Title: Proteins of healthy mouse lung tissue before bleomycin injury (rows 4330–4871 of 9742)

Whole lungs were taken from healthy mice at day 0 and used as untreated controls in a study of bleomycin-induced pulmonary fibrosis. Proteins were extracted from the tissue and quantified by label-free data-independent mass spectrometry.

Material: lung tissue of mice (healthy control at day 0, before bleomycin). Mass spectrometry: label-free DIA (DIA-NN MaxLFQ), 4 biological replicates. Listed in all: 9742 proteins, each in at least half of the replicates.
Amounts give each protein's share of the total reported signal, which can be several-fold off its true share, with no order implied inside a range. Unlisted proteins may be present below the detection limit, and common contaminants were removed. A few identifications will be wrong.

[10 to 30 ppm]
Gene name	Name
2200002D01Rik	HAI-2 related small peptide
Abat	4-aminobutyrate aminotransferase, mitochondrial
Abca7	ATP-binding cassette sub-family A member 7
Abcb8	Mitochondrial potassium channel ATP-binding subunit
Abcd2	ATP-binding cassette sub-family D member 2
Abhd17c	Alpha/beta hydrolase domain-containing protein 17C
Abi2	Abl interactor 2
Abl1	Tyrosine-protein kinase ABL1
Ablim2	Actin-binding LIM protein 2
Acot8	Acyl-coenzyme A thioesterase 8
Acp2	Lysosomal acid phosphatase
Acss3	Acyl-CoA synthetase short-chain family member 3, mitochondrial
Acy1	Aminoacylase-1
Adgrg6	Adhesion G-protein coupled receptor G6
Adi1	Acireductone dioxygenase
Adpgk	ADP-dependent glucokinase
Agpat2	1-acyl-sn-glycerol-3-phosphate acyltransferase beta
Ak9	Adenylate kinase 9
Akap10	A-kinase anchor protein 10, mitochondrial
Akap7	A-kinase anchor protein 7 isoform gamma
Akt2	RAC-beta serine/threonine-protein kinase
Akt3	RAC-gamma serine/threonine-protein kinase
Aldh1l2	Mitochondrial 10-formyltetrahydrofolate dehydrogenase
Aldoc	Fructose-bisphosphate aldolase C
Alg10b	Dol-P-Glc:Glc(2)Man(9)GlcNAc(2)-PP-Dol alpha-1,2-glucosyltransferase
Amacr	Alpha-methylacyl-CoA racemase
Ambp	Protein AMBP
Anapc2	Anaphase-promoting complex subunit 2
Ankrd46	Ankyrin repeat domain-containing protein 46
Ankrd50	Ankyrin repeat domain 50
Ankzf1	tRNA endonuclease ANKZF1
Apbb2	Amyloid beta precursor protein binding family B member 2
Aph1a	Gamma-secretase subunit APH-1A
Aqr	RNA helicase aquarius
Arfgap1	ADP-ribosylation factor GTPase-activating protein 1
Arfgef1	Brefeldin A-inhibited guanine nucleotide-exchange protein 1
Arhgap23	Rho GTPase-activating protein 23
Arhgap28	Rho GTPase-activating protein 28
Arhgap35	Rho GTPase-activating protein 35
Arhgap42	Rho GTPase-activating protein 42
Arhgap5	Rho GTPase-activating protein 5
Arhgap6	Rho GTPase-activating protein 6
Arhgap9	Rho GTPase activating protein 9
Arhgef5	Rho guanine nucleotide exchange factor 5
Arih2	E3 ubiquitin-protein ligase ARIH2
Arl2	ADP-ribosylation factor-like protein 2
Arln	Sarcoplasmic/endoplasmic reticulum calcium ATPase regulator ARLN
Armh3	Armadillo-like helical domain-containing protein 3
Arpc5l	Actin-related protein 2/3 complex subunit 5-like protein
Arsa	Arylsulfatase A
Arvcf	Splicing regulator ARVCF
Ascc1	Activating signal cointegrator 1 complex subunit 1
Ascc3	Activating signal cointegrator 1 complex subunit 3
Atad2b	ATPase family, AAA domain containing 2B
Atg4b	Cysteine protease ATG4B
Atp11b	Phospholipid-transporting ATPase IF
Atp11c	Phospholipid-transporting ATPase 11C
Atp6ap2	Renin receptor
Atp6v1c2	V-type proton ATPase subunit C 2
Atp9a	Probable phospholipid-transporting ATPase IIA
Axl	Tyrosine-protein kinase receptor UFO
Azi2	5-azacytidine-induced protein 2
B4galnt1	Beta-1,4 N-acetylgalactosaminyltransferase 1
Banf1	Barrier-to-autointegration factor
Bccip	BRCA2 and CDKN1A-interacting protein
Bche	Cholinesterase
Bcs1l	Mitochondrial chaperone BCS1
Bmpr2	Bone morphogenetic protein receptor type-2
Bnip3l	BCL2/adenovirus E1B 19 kDa protein-interacting protein 3-like
Bola3	BolA-like protein 3
Bpnt2	Golgi-resident adenosine 3',5'-bisphosphate 3'-phosphatase
Brd1	Bromodomain-containing protein 1
Brd3	Bromodomain-containing protein 3
Brox	BRO1 domain-containing protein BROX
C1qc	Complement C1q subcomponent subunit C
C2	Complement C2
C2cd2l	Phospholipid transfer protein C2CD2L
Calcoco1	Calcium-binding and coiled-coil domain-containing protein 1
Camsap2	Calmodulin-regulated spectrin-associated protein 2
Capn5	Calpain-5
Cav3	Caveolin-3
Ccdc39	Coiled-coil domain-containing protein 39
Ccdc43	Coiled-coil domain-containing protein 43
Ccdc9b	Coiled-coil domain-containing protein 9B
Cdc23	Cell division cycle protein 23 homolog
Cebpb	CCAAT/enhancer-binding protein beta
Cep290	Centrosomal protein of 290 kDa
Cfap52	Cilia- and flagella-associated protein 52
Cggbp1	CGG triplet repeat-binding protein 1
Chst3	Carbohydrate sulfotransferase 3
Chtop	Chromatin target of PRMT1 protein
Clca1	Calcium-activated chloride channel regulator 1
Clcn4	H(+)/Cl(-) exchange transporter 4
Clpb	Mitochondrial disaggregase
Cluh	Clustered mitochondria protein homolog
Cmtm6	CKLF-like MARVEL transmembrane domain-containing protein 6
Cnnm3	Metal transporter CNNM3
Cnot6l	CCR4-NOT transcription complex subunit 6-like
Coa7	Cytochrome c oxidase assembly factor 7
Cog6	Conserved oligomeric Golgi complex subunit 6
Commd3	COMM domain-containing protein 3
Cpa3	Mast cell carboxypeptidase A
Crybg3	Beta-gamma crystallin domain containing 3
Csnk1e	Casein kinase I isoform epsilon
Ctdp1	RNA polymerase II subunit A C-terminal domain phosphatase
Ctr9	RNA polymerase-associated protein CTR9 homolog
Cyb561a3	Lysosomal membrane ascorbate-dependent ferrireductase CYB561A3
Cyp1a1	Cytochrome P450 1A1
Cyp2a5	Cytochrome P450 2A5
Cyp4v2	Cytochrome P450 4V2
Cyp51a1	Lanosterol 14-alpha demethylase
D7h11orf16	Uncharacterized protein C11orf16 homolog
Dapk2	Death-associated protein kinase 2
Dcaf1	DDB1- and CUL4-associated factor 1
Dcp1a	mRNA-decapping enzyme 1A
Ddhd2	Triacylglycerol hydrolase DDHD2
Ddr2	Discoidin domain-containing receptor 2
Ddx3y	ATP-dependent RNA helicase DDX3Y
Ddx54	ATP-dependent RNA helicase DDX54
Dennd2d	DENN domain-containing protein 2D
Dennd5a	DENN domain-containing protein 5A
Dennd5b	DENN domain-containing protein 5B
Deptor	DEP domain-containing mTOR-interacting protein
Derl2	Derlin-2
Dhcr24	Delta(24)-sterol reductase
Dhrs3	Short-chain dehydrogenase/reductase 3
Dhx16	RNA helicase
Dido1	Death-inducer obliterator 1
Dip2a	Disco-interacting protein 2 homolog A
Dnah3	Dynein axonemal heavy chain 3
Dnajc1	DnaJ homolog subfamily C member 1
Dnajc5	DnaJ homolog subfamily C member 5
Dpyd	Dihydropyrimidine dehydrogenase [NADP(+)]
Dsg2	Desmoglein-2
Dvl2	Segment polarity protein dishevelled homolog DVL-2
E2f4	Transcription factor E2F4
Ebna1bp2	Probable rRNA-processing protein EBP2
Efhc1	EF-hand domain-containing protein 1
Ehhadh	Peroxisomal bifunctional enzyme
Eif2ak4	eIF-2-alpha kinase GCN2
Eif2b3	Eukaryotic translation initiation factor 2B, subunit 3
Eif2b4	Translation initiation factor eIF2B subunit delta
Eif5a2	Eukaryotic translation initiation factor 5A-2
Elf1	ETS-related transcription factor Elf-1
Elp2	Elongator complex protein 2
Enpp3	Ectonucleotide pyrophosphatase/phosphodiesterase family member 3
Ephb3	Ephrin type-B receptor 3
Epn3	Epsin-3
Epx	Eosinophil peroxidase
Fam114a1	Protein Noxp20
Fam120c	Constitutive coactivator of PPAR-gamma-like protein 2
Fam20b	Glycosaminoglycan xylosylkinase
Fam241b	Protein FAM241B
Fam83h	Protein FAM83H
Far1	Fatty acyl-CoA reductase 1
Fbxo42	F-box only protein 42
Fcsk	L-fucose kinase
Ferry3	FERRY endosomal RAB5 effector complex subunit 3
Fgfr2	Fibroblast growth factor receptor 2
Flrt3	Leucine-rich repeat transmembrane protein FLRT3
Flt1	Vascular endothelial growth factor receptor 1
Fndc3a	Fibronectin type-III domain-containing protein 3A
Frrs1	Ferric-chelate reductase 1
Fut8	Alpha-(1,6)-fucosyltransferase
Fyttd1	UAP56-interacting factor
Fzd1	Frizzled-1
Fzd2	Frizzled-2
Gab1	GRB2-associated-binding protein 1
Galns	N-acetylgalactosamine-6-sulfatase
Galnt18	Polypeptide N-acetylgalactosaminyltransferase 18
Ganc	Neutral alpha-glucosidase C
Garre1	DUF4745 domain-containing protein
Gcc2	GRIP and coiled-coil domain-containing protein 2
Gemin4	Gem-associated protein 4
Ggps1	Geranylgeranyl pyrophosphate synthase
Gipc3	PDZ domain-containing protein GIPC3
Glrx	Glutaredoxin-1
Gm19935	Predicted gene, 19935
Gmfg	Glia maturation factor gamma
Gne	Bifunctional UDP-N-acetylglucosamine 2-epimerase/N-acetylmannosamine kinase
Gng11	Guanine nucleotide-binding protein G(I)/G(S)/G(O) subunit gamma-11
Golga3	Golgin subfamily A member 3
Golm2	Protein GOLM2
Golph3	Golgi phosphoprotein 3
Gorasp1	Golgi reassembly-stacking protein 1
Gpsm1	G-protein-signaling modulator 1
Grb14	Growth factor receptor-bound protein 14
Gripap1	GRIP1-associated protein 1
Grsf1	G-rich sequence factor 1
Gsta2/Gsta1	Glutathione S-transferase A2
Gtf2a1	Transcription initiation factor IIA subunit 1
Gtf2h2	General transcription factor IIH subunit 2
Gtf3c2	General transcription factor 3C polypeptide 2
Hccs	Holocytochrome c-type synthase
Hdac5	Histone deacetylase 5
Hdac7	Histone deacetylase 7
Heatr1	HEAT repeat-containing protein 1
Heatr5a	HEAT repeat-containing protein 5A
Hectd4	HECT domain E3 ubiquitin protein ligase 4
Herc1	HECT and RLD domain containing E3 ubiquitin protein ligase family member 1
Hira	Protein HIRA
Hmcn1	Hemicentin-1
Hspa13	Heat shock 70 kDa protein 13
Hspbp1	Hsp70-binding protein 1
Hycc2	Hyccin 2
Iba57	Iron-sulfur cluster assembly factor IBA57, mitochondrial
Ifi204	Interferon-activable protein 204
Ift81	Intraflagellar transport protein 81 homolog
Igsf10	Immunoglobulin superfamily member 10
Igsf8	Immunoglobulin superfamily member 8
Il16	Pro-interleukin-16
Ilkap	Integrin-linked kinase-associated serine/threonine phosphatase 2C
Inf2	Inverted formin-2
Ints7	Integrator complex subunit 7
Iqsec2	IQ motif and SEC7 domain-containing protein 2
Irag1	Inositol 1,4,5-triphosphate receptor associated 1
Irf2bp2	Interferon regulatory factor 2-binding protein 2
Itga9	Integrin alpha-9
Itgax	Integrin alpha-X
Itih3	Inter-alpha-trypsin inhibitor heavy chain H3
Ivns1abp	Influenza virus NS1A-binding protein homolog
Jmjd6	Bifunctional arginine demethylase and lysyl-hydroxylase JMJD6
Kat8	Histone acetyltransferase KAT8
Katnal1	Katanin p60 ATPase-containing subunit A-like 1
Kbtbd2	Kelch repeat and BTB domain-containing protein 2
Kcmf1	E3 ubiquitin-protein ligase KCMF1
Kdm3b	Lysine-specific demethylase 3B
Khdrbs3	KH domain-containing, RNA-binding, signal transduction-associated protein 3
Kiaa2013	Uncharacterized protein KIAA2013
Kif21a	Kinesin-like protein KIF21A
Kif3a	Kinesin-like protein KIF3A
Kyat1	Kynurenine--oxoglutarate transaminase 1
L3hypdh	Trans-L-3-hydroxyproline dehydratase
Las1l	Ribosomal biogenesis protein LAS1L
Lats1	Serine/threonine-protein kinase LATS1
Lgals7	Galectin
Lox	Protein-lysine 6-oxidase
Lpcat2	Lysophosphatidylcholine acyltransferase 2
Lrp4	Low-density lipoprotein receptor-related protein 4
Lztfl1	Leucine zipper transcription factor-like protein 1
Maea	E3 ubiquitin-protein transferase MAEA
Man1a1	Mannosyl-oligosaccharide 1,2-alpha-mannosidase IA
Map2	Microtubule-associated protein 2
Map4k5	Mitogen-activated protein kinase kinase kinase kinase 5
Mapk8ip3	C-Jun-amino-terminal kinase-interacting protein 3
Mat1a	S-adenosylmethionine synthase isoform type-1
Mcat	Malonyl-CoA-acyl carrier protein transacylase, mitochondrial
Mcf2l	Guanine nucleotide exchange factor DBS
Mcl1	Induced myeloid leukemia cell differentiation protein Mcl-1 homolog
Meak7	MTOR-associated protein MEAK7
Med14	Mediator of RNA polymerase II transcription subunit 14
Men1	Menin
Mettl27	Methyltransferase like 27
Mfap1a/Mfap1b	Microfibrillar-associated protein 1A
Mfn1	Mitofusin-1
Mfn2	Mitofusin-2
Mgat2	Alpha-1,6-mannosyl-glycoprotein 2-beta-N-acetylglucosaminyltransferase
Mia2	Melanoma inhibitory activity protein 2
Mical2	[F-actin]-monooxygenase MICAL2
Mideas	Mitotic deacetylase associated SANT domain protein
Morf4l2	Mortality factor 4-like protein 2
Mov10	Putative helicase MOV-10
Mpdz	Multiple PDZ domain protein
Mrpl1	Large ribosomal subunit protein uL1m
Mrpl12	Large ribosomal subunit protein bL12m
Mrpl14	Large ribosomal subunit protein uL14m
Mrpl24	Large ribosomal subunit protein uL24m
Mrpl38	Large ribosomal subunit protein mL38
Mrps27	Small ribosomal subunit protein mS27
Mrps5	Small ribosomal subunit protein uS5m
Msi2	RNA-binding protein Musashi homolog 2
Mthfr	Methylenetetrahydrofolate reductase (NADPH)
Mtm1	Myotubularin
Mvk	Mevalonate kinase
Mybpc1	Myosin binding protein C, slow-type
Mycbp2	E3 ubiquitin-protein ligase MYCBP2
Myo1f	Unconventional myosin-If
Nat10	RNA cytidine acetyltransferase
Nat2	Arylamine N-acetyltransferase 2
Nbas	Neuroblastoma amplified sequence
Nbn	Nibrin
Ncald	Neurocalcin-delta
Ncam1	Neural cell adhesion molecule 1
Ncbp3	Nuclear cap-binding protein subunit 3
Ndc1	Nucleoporin NDC1
Nde1	Nuclear distribution protein nudE homolog 1
Ndufa8	NADH dehydrogenase [ubiquinone] 1 alpha subcomplex subunit 8
Ndufaf1	Complex I intermediate-associated protein 30, mitochondrial
Ndufb4	NADH dehydrogenase [ubiquinone] 1 beta subcomplex subunit 4
Neu1	Sialidase-1
Nfia	Nuclear factor 1 A-type
Nfix	Nuclear factor 1 X-type
Nfkb2	Nuclear factor NF-kappa-B p100 subunit
Nhlrc3	NHL repeat-containing protein 3
Nipal3	NIPA-like protein 3
Nktr	NK-tumor recognition protein
Nln	Neurolysin, mitochondrial
Nod1	Nucleotide-binding oligomerization domain-containing protein 1
Nrf1	Nuclear respiratory factor 1
Nudt16l1	Tudor-interacting repair regulator protein
Nudt19	Acyl-coenzyme A diphosphatase NUDT19
Nup188	Nucleoporin NUP188
Nup35	Nucleoporin NUP35
Odf2	Outer dense fiber protein 2
Oma1	Metalloendopeptidase OMA1, mitochondrial
Osbpl1a	Oxysterol-binding protein-related protein 1
Oxa1l	Mitochondrial inner membrane protein OXA1L
P2rx4	P2X purinoceptor 4
P3h1	Prolyl 3-hydroxylase 1
Paf1	RNA polymerase II-associated factor 1 homolog
Paip2b	Polyadenylate-binding protein-interacting protein 2B
Pak1ip1	p21-activated protein kinase-interacting protein 1
Pan3	PAN2-PAN3 deadenylation complex subunit Pan3
Pank2	Pantothenate kinase 2, mitochondrial
Paox	Peroxisomal N(1)-acetyl-spermine/spermidine oxidase
Parl	Presenilin-associated rhomboid-like protein, mitochondrial
Pcm1	Pericentriolar material 1 protein
Pcnt	Pericentrin
Pdlim4	PDZ and LIM domain protein 4
Pdp1	[Pyruvate dehydrogenase [acetyl-transferring]]-phosphatase 1, mitochondrial
Pdpk1	3-phosphoinositide-dependent protein kinase 1
Pes1	Pescadillo homolog
Pex13	Peroxisomal membrane protein PEX13
Phactr1	Phosphatase and actin regulator 1
Phax	Phosphorylated adapter RNA export protein
Phc2	Polyhomeotic-like protein 2
Phf6	PHD finger protein 6
Pi4k2b	Phosphatidylinositol 4-kinase type 2-beta
Pigr	Polymeric immunoglobulin receptor
Pih1d1	PIH1 domain-containing protein 1
Pik3ca	Phosphatidylinositol 4,5-bisphosphate 3-kinase catalytic subunit alpha isoform
Pip4k2b	Phosphatidylinositol 5-phosphate 4-kinase type-2 beta
Pisd	Phosphatidylserine decarboxylase proenzyme, mitochondrial
Pitpnm3	Membrane-associated phosphatidylinositol transfer protein 3
Pla2r1	Secretory phospholipase A2 receptor
Plcl1	Inactive phospholipase C-like protein 1
Pld2	Phospholipase D2
Plekha5	Pleckstrin homology domain containing, family A member 5
Plekha6	Pleckstrin homology domain-containing family A member 6
Plin2	Perilipin-2
Plxnb1	Plexin-B1
Plxnd1	Plexin-D1
Pnpla7	Patatin-like phospholipase domain-containing protein 7
Polb	DNA polymerase beta
Polr1g	DNA-directed RNA polymerase I subunit RPA34
Porcn	Protein-serine O-palmitoleoyltransferase porcupine
Ppcs	Phosphopantothenate--cysteine ligase
Ppfia1	Ppfia1 protein
Ppil4	Peptidyl-prolyl cis-trans isomerase-like 4
Ppm1h	Protein phosphatase 1H
Ppm1l	Protein phosphatase 1L
Ppp1r3d	Protein phosphatase 1 regulatory subunit
Ppp1r8	Nuclear inhibitor of protein phosphatase 1
Prkce	Protein kinase C epsilon type
Prss34	Mast cell protease-11
Psme4	Proteasome activator complex subunit 4
Psmf1	Proteasome inhibitor PI31 subunit
Ptar1	Protein prenyltransferase alpha subunit repeat containing 1
Ptpre	Receptor-type tyrosine-protein phosphatase epsilon
Ptprk	Receptor-type tyrosine-protein phosphatase kappa
Pum2	Pumilio homolog 2
Pus7	Pseudouridylate synthase 7 homolog
Pycard	Apoptosis-associated speck-like protein containing a CARD
Q3TQI7	Splicing factor C9orf78 homolog
Q8VE95	UPF0598 protein C8orf82 homolog
Qrich1	Transcriptional regulator QRICH1
Rab22a	Ras-related protein Rab-22A
Rab24	Ras-related protein Rab-24
Rab28	Ras-related protein Rab-28
Rab29	Ras-related protein Rab-7L1
Rab3a	Ras-related protein Rab-3A
Rab4b	Ras-related protein Rab-4B
Rabep1	Rab GTPase-binding effector protein 1
Rabgef1	Rab5 GDP/GTP exchange factor
Rae1	mRNA export factor
Ranbp10	Ran-binding protein 10
Rap1gap	Rap1 GTPase-activating protein 1
Rapgef2	Rap guanine nucleotide exchange factor 2
Rbck1	RanBP-type and C3HC4-type zinc finger-containing protein 1
Rbm26	RNA-binding protein 26
Rbm47	RNA-binding protein 47
Rbm7	RNA-binding protein 7
Rbms2	RNA-binding motif, single-stranded-interacting protein 2
Rdh10	Retinol dehydrogenase 10
Rfc2	Replication factor C subunit 2
Rfc4	Replication factor C subunit 4
Rft1	Man(5)GlcNAc(2)-PP-dolichol translocation protein RFT1
Rfx1	MHC class II regulatory factor RFX1
Rgs12	Regulator of G-protein signaling 12
Rhbdf2	Inactive rhomboid protein 2
Rint1	RAD50-interacting protein 1
Ripk2	Receptor-interacting serine/threonine-protein kinase 2
Rnf11	RING finger protein 11
Rnf20	E3 ubiquitin-protein ligase BRE1A
Rogdi	Protein rogdi homolog
Rpap3	RNA polymerase II-associated protein 3
Rprd2	Regulation of nuclear pre-mRNA domain-containing protein 2
Rps6ka1	Ribosomal protein S6 kinase alpha-1
Rps6ka4	Ribosomal protein S6 kinase alpha-4
Rrm1	Ribonucleoside-diphosphate reductase large subunit
Rrp9	U3 small nucleolar RNA-interacting protein 2
Rtn1	Reticulon-1
Saa4	Serum amyloid A-4 protein
Sbf2	Myotubularin-related protein 13
Sbspon	Somatomedin-B and thrombospondin type-1 domain-containing protein
Sdc4	Syndecan-4
Sde2	Splicing regulator SDE2
Sdf4	45 kDa calcium-binding protein
Septin1	Septin-1
Septin6	Septin-6
Sf3b6	Splicing factor 3B subunit 6
Sgca	Alpha-sarcoglycan
Sh3bgrl2	SH3 domain-binding glutamic acid-rich-like protein 2
Sh3d19	SH3 domain-containing protein 19
Sh3tc1	SH3 domain and tetratricopeptide repeats 1
Shoc2	Leucine-rich repeat protein SHOC-2
Sipa1l1	Signal-induced proliferation-associated 1-like protein 1
Sipa1l2	Signal-induced proliferation-associated 1-like protein 2
Sirpa	Tyrosine-protein phosphatase non-receptor type substrate 1
Skic3	Superkiller complex protein 3
Slc12a9	Solute carrier family 12 member 9
Slc25a16	Solute carrier family 25 member 16
Slc25a45	Solute carrier family 25 member 45
Slc27a6	Long-chain fatty acid transport protein 6
Slc33a1	Acetyl-coenzyme A transporter 1
Slc35a1	CMP-sialic acid transporter
Slc43a2	Large neutral amino acids transporter small subunit 4
Slc4a1ap	Solute carrier family 4 (anion exchanger), member 1, adaptor protein
Slc8a1	Sodium/calcium exchanger 1
Smarcd1	SWI/SNF-related matrix-associated actin-dependent regulator of chromatin subfamily D member 1
Smpd4	Sphingomyelin phosphodiesterase 4
Smpdl3a	Cyclic GMP-AMP phosphodiesterase SMPDL3A
Snrk	SNF-related serine/threonine-protein kinase
Snx7	Sorting nexin-7
Spag6	Sperm-associated antigen 6
Spg7	Mitochondrial inner membrane m-AAA protease component paraplegin
Spn	Leukosialin
Spryd3	SPRY domain containing 3
Spryd7	SPRY domain-containing protein 7
Srpk2	SRSF protein kinase 2
Stat5a	Signal transducer and activator of transcription 5A
Stk35	Serine/threonine-protein kinase 35
Stub1	E3 ubiquitin-protein ligase CHIP
Stx6	Syntaxin-6
Supv3l1	ATP-dependent RNA helicase SUPV3L1, mitochondrial
Syvn1	E3 ubiquitin-protein ligase synoviolin
Taf1	Transcription initiation factor TFIID subunit 1
Taf15	TAF15 RNA polymerase II, TATA box binding protein (TBP)-associated factor
Tamm41	Phosphatidate cytidylyltransferase, mitochondrial
Taok1	Serine/threonine-protein kinase TAO1
Tars2	Threonine--tRNA ligase, mitochondrial
Tbc1d1	TBC1 domain family member 1
Tbc1d13	TBC1 domain family member 13
Tbc1d22a	TBC1 domain family member 22A
Tbc1d5	TBC1 domain family member 5
Tbl1x	F-box-like/WD repeat-containing protein TBL1X
Tbrg4	FAST kinase domain-containing protein 4
Tcn2	Transcobalamin-2
Tcp11l2	T-complex protein 11-like protein 2
Tdrd3	Tudor domain-containing protein 3
Tead1	Transcriptional enhancer factor TEF-1
Tep1	Telomerase protein component 1
Tgfb1	Transforming growth factor beta-1 proprotein
Tgfbr3	Transforming growth factor beta receptor type 3
Thbs4	Thrombospondin-4
Thg1l	Probable tRNA(His) guanylyltransferase
Thoc3	THO complex subunit 3
Thtpa	Thiamine-triphosphatase
Thyn1	Thymocyte nuclear protein 1
Timm13	Mitochondrial import inner membrane translocase subunit Tim13
Timm21	Mitochondrial import inner membrane translocase subunit Tim21
Timm8a1	Mitochondrial import inner membrane translocase subunit Tim8 A
Tjp3	Tight junction protein ZO-3
Tlcd1	TLC domain-containing protein 1
Tle3	Transducin-like enhancer protein 3
Tmcc3	Transmembrane and coiled-coil domain protein 3
Tmed1	Transmembrane emp24 domain-containing protein 1
Tmem109	Voltage-gated monoatomic cation channel TMEM109
Tmem126a	Transmembrane protein 126A
Tmem131	Transmembrane protein 131
Tmem168	Transmembrane protein 168
Tmem230	Transmembrane protein 230
Tmem263	Transmembrane protein 263
Tmem38b	Trimeric intracellular cation channel type B
Tmem47	Transmembrane protein 47
Tmod2	Tropomodulin-2
Tnnc2	Troponin C, skeletal muscle
Tnni2	Troponin I, fast skeletal muscle
Tnnt3	Troponin T, fast skeletal muscle
Top3b	DNA topoisomerase 3-beta-1
Tor1b	Torsin-1B
Tox4	TOX high mobility group box family member 4
Tpcn1	Two pore calcium channel protein 1
Trappc2l	Trafficking protein particle complex subunit 2-like protein
Trim34a	E3 ubiquitin-protein ligase TRIM34A
Trip11	Thyroid hormone receptor interactor 11
Trip12	E3 ubiquitin-protein ligase TRIP12
Trmt1	tRNA (guanine(26)-N(2))-dimethyltransferase
Trmt10c	tRNA methyltransferase 10 homolog C
Trmt1l	tRNA (guanine(27)-N(2))-dimethyltransferase
Trpc6	Short transient receptor potential channel 6
Tsc2	Tuberin
Tsc22d2	TSC22 domain family protein 2
Tspan15	Tetraspanin-15
Tspan9	Tetraspanin-9
Tssc4	U5 small nuclear ribonucleoprotein TSSC4
Ttyh3	Protein tweety homolog 3
Tubg1	Tubulin gamma-1 chain
Txndc12	Thioredoxin domain-containing protein 12
Txnl4a	Thioredoxin-like protein 4A
Ubac1	Ubiquitin-associated domain-containing protein 1
Ubac2	Ubiquitin-associated domain-containing protein 2
Ube3b	Ubiquitin-protein ligase E3B
Ubl4a	Ubiquitin-like protein 4A
Ubr2	E3 ubiquitin-protein ligase UBR2
Umps	Uridine 5'-monophosphate synthase
Upk3b	Uroplakin-3b
Usp25	Ubiquitin carboxyl-terminal hydrolase 25
Usp3	Ubiquitin carboxyl-terminal hydrolase 3
Vamp5	Vesicle-associated membrane protein 5
Vill	Villin-like protein
Vps28	Vacuolar protein sorting-associated protein 28 homolog
Washc3	WASH complex subunit 3
Wdcp	WD repeat and coiled-coil-containing protein
Wdfy3	WD repeat and FYVE domain-containing protein 3
Wdr18	WD repeat-containing protein 18
Wdr19	WD repeat-containing protein 19
Wdr47	WD repeat-containing protein 47
Wrnip1	ATPase WRNIP1
Wwp2	NEDD4-like E3 ubiquitin-protein ligase WWP2
Xab2	Pre-mRNA-splicing factor SYF1
Yipf1	Protein YIPF1
Ypel5	Protein yippee-like 5
Zbtb7a	Zinc finger and BTB domain-containing protein 7A
Zc3h14	Zinc finger CCCH domain-containing protein 14
Zc3h18	Zinc finger CCCH domain-containing protein 18
Zer1	Protein zer-1 homolog
Zfyve16	Zinc finger FYVE domain-containing protein 16
Zhx2	Zinc fingers and homeoboxes protein 2
Zmym4	Zinc finger MYM-type protein 4
Zmynd11	Zinc finger MYND domain-containing protein 11
Zpr1	Zinc finger protein ZPR1